Galactose versus glucose as carbon source in Maribacter sp. MAR_2009_72

Maribacter sp. MAR_2009_72, a marine flavobacterium, was grown on casamino acids with either galactose or glucose added. Galactose is the main sugar of larch arabinogalactan, so this comparison helps separate responses to the monosaccharide from responses to the polymer.

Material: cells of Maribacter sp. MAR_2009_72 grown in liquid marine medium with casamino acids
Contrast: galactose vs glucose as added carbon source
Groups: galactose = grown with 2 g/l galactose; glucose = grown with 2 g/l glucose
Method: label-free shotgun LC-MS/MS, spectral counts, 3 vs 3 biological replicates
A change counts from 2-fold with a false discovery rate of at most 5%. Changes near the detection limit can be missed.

Of 2433 proteins tested, 31 were higher and 21 lower in “galactose” than in “glucose”.

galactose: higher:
WP_144804265.1, TonB-dependent receptor: 38-fold, 3/3 agree
WP_144804263.1, RagB/SusD family nutrient uptake outer membrane protein: 32-fold, 3/3 agree
WP_089262785.1, Myo-inositol oxygenase: 20-fold, 3/3 agree
WP_144804022.1, TonB-dependent receptor: 19-fold, 3/3 agree
WP_144804958.1, aldehyde dehydrogenase: 17-fold, 3/3 agree
WP_144804019.1, RagB/SusD family nutrient uptake outer membrane protein: 17-fold, 3/3 agree
WP_144804257.1, PmoA family protein: 13-fold, 3/3 agree
WP_144804135.1, serine hydrolase: 9.2-fold, 3/3 agree
WP_144804436.1, Glu/Leu/Phe/Val dehydrogenase: 7.2-fold, 3/3 agree
WP_144803852.1, outer membrane beta-barrel protein: 6.8-fold, 3/3 agree
WP_186435602.1, Gfo/Idh/MocA family oxidoreductase: 5.4-fold, 3/3 agree
WP_144803183.1, glycerol kinase GlpK: 5.3-fold, 3/3 agree
WP_144804017.1, VCBS repeat-containing protein: 5.3-fold, 3/3 agree
WP_144800817.1, M28 family peptidase: 4.1-fold, 3/3 agree
WP_144800375.1, alpha-ketoacid dehydrogenase subunit alpha/beta: 4-fold, 3/3 agree
WP_144801946.1, HEPN domain-containing protein: 3.5-fold, 3/3 agree
WP_144800190.1, TonB-dependent receptor: 3.5-fold, 3/3 agree
WP_186435612.1, TonB-dependent receptor: 3.4-fold, 3/3 agree
WP_089259841.1, ATP-dependent Clp protease ATP-binding subunit: 3.4-fold, 3/3 agree
WP_144800864.1, DUF4981 domain-containing protein: 3.3-fold, 3/3 agree
WP_144800758.1, ThuA domain-containing protein: 3.3-fold, 3/3 agree
WP_144805526.1, RagB/SusD family nutrient uptake outer membrane protein: 3.1-fold, 3/3 agree
WP_089262320.1, cell division protein FtsZ: 2.9-fold, 3/3 agree
WP_144802871.1, phosphoenolpyruvate carboxykinase (ATP): 2.9-fold, 3/3 agree
WP_089258528.1, Gfo/Idh/MocA family oxidoreductase: 2.7-fold, 3/3 agree
WP_144805516.1, glucosamine-6-phosphate deaminase: 2.4-fold, 3/3 agree
WP_144801026.1, SusC/RagA family TonB-linked outer membrane protein: 2.4-fold, 3/3 agree

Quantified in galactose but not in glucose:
WP_144801359.1, galactose oxidase: 3/3 replicates
WP_144804255.1, Gfo/Idh/MocA family oxidoreductase: 3/3 replicates
WP_144801361.1, DUF4270 family protein: 3/3 replicates
WP_144802229.1, helix-turn-helix transcriptional regulator: 3/3 replicates

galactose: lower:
WP_089259673.1, P-II family nitrogen regulator: 16-fold, 3/3 agree
WP_144805478.1, alkaline phosphatase family protein: 11-fold, 3/3 agree
WP_144800425.1, hypothetical protein: 10-fold, 3/3 agree
WP_144804369.1, aminotransferase class I/II-fold pyridoxal phosphate-dependent enzyme: 9.4-fold, 3/3 agree
WP_144805586.1: 7-fold, 3/3 agree
WP_144800257.1, alpha-E domain-containing protein: 5.8-fold, 3/3 agree
WP_144800258.1, circularly permuted type 2 ATP-grasp protein: 4-fold, 3/3 agree
WP_089259656.1, glutamine synthetase beta-grasp domain-containing protein: 3.7-fold, 3/3 agree
WP_144800743.1, amidohydrolase: 3.7-fold, 3/3 agree
WP_144805623.1, TonB-dependent receptor: 3-fold, 3/3 agree
WP_144805619.1, hypothetical protein: 2.7-fold, 3/3 agree
WP_144803110.1, TonB-dependent receptor: 2.6-fold, 3/3 agree
WP_089258514.1, M20/M25/M40 family metallo-hydrolase: 2.4-fold, 3/3 agree
WP_144804793.1, RagB/SusD family nutrient uptake outer membrane protein: 2.3-fold, 3/3 agree
WP_144800259.1, zinc-dependent metalloprotease: 2-fold, 3/3 agree

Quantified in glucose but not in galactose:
WP_144804371.1, TonB-dependent receptor: 3/3 replicates
WP_144805103.1, porin: 3/3 replicates
WP_144805587.1, alkaline phosphatase family protein: 3/3 replicates
WP_089260867.1, alanine dehydrogenase: 3/3 replicates
WP_144800617.1, UDP-2,3-diacylglucosamine diphosphatase: 3/3 replicates
WP_144800426.1, cytochrome-c peroxidase: 3/3 replicates

Several SusC/SusD transporter pairs and TonB-dependent receptors are among the strongest increases on galactose, and a galactose oxidase was detected only in galactose-grown cells. A P-II nitrogen regulatory protein and glutamine synthetase are lower than on glucose.